# hemH – Ferrochelatase in Pseudomonas aeruginosa [Q9HVD7]

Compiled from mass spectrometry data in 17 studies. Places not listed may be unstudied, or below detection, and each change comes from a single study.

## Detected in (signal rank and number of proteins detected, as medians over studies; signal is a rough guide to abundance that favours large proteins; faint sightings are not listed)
cultured cells (Pseudomonas aeruginosa with Pseudomonas phage WCHPA-P1) | #1100 of 3400 (1 study)
pellicle biofilm | #880 of 1800 (1 study)
cultured cells | #1300 of 2800 (14 studies, middle half 1100 to 1500)
cultured cells (Pseudomonas aeruginosa with Pseudomonas phage phiKZ) | #1400 of 3000 (2 studies)
intracellular in epithelial cells (Pseudomonas aeruginosa with Homo sapiens) | #2500 of 4200 (1 study)

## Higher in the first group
carbenicillin (4 h) vs untreated 4 h control [Pseudomonas aeruginosa clinical isolate LESB58 grown in cation-adjusted Mueller-Hinton broth]: 1.6x (n=4)

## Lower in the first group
oxaborole-resistant mutant 10 vs wild type [Pseudomonas aeruginosa cultured in LB medium to early stationary phase]: 2.2x (n=4)
oxaborole-resistant mutant 11 vs wild type [Pseudomonas aeruginosa cultured in LB medium to early stationary phase]: 2x (n=4)